Title: ZK1320.2 – Uncharacterized protein ZK1320.2, Caenorhabditis elegans

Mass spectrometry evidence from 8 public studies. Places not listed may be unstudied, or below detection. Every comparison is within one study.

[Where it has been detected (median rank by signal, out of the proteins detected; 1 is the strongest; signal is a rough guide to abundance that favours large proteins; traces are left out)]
young adult: #1300 of 4900 (1 study)
whole animal: #1500 of 2200 (1 study)
intestine: #1500 of 2200 (1 study)
whole body: #3500 of 5100 (4 studies, 2300 to 4300)

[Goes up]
single whole adult Caenorhabditis elegans worms | adult day 10 vs adult day 5 | 3.5x (n=10)
whole adult C. elegans worms | day 5 vs day 1 of adulthood, wild type | 2x (n=4)
whole adult C. elegans worms | daf-2(e1370) vs wild type, both at day 15 of adulthood | 2.1x (n=4)
whole adult Caenorhabditis elegans worms fed E. coli HT115 | tif-1A RNAi vs control RNAi at adult day 12 | 2.5x (n=5)